## Clostridioides difficile MazG-like pyrophosphohydrolase (CD630_13020) [Q18BG5]

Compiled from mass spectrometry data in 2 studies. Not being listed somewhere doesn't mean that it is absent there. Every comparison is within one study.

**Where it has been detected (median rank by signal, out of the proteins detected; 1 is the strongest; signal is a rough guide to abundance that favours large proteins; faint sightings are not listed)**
- cultured cells [#920 of 1700 (2 studies, 910 to 920)]
- cultured cells (Clostridioides difficile with Agathobacter rectalis) [#1100 of 1700 (1 study)]

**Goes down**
- co-culture with Agathobacter rectalis vs mono-culture [Clostridioides difficile 630 grown anaerobically in mGAM medium]: 1.5× (n=4)